# tpp2, Tripeptidyl-peptidase 2 in Xenopus tropicalis [A0A8J0QMU4]

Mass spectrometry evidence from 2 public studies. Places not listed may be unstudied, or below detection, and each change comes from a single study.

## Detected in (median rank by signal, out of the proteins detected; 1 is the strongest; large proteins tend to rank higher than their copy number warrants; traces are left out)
  toe tip with claw	rank 1200 of 2100 (1 study)
  embryo	rank 1300 of 1900 (1 study)
  toe tip	rank 1600 of 2300 (1 study)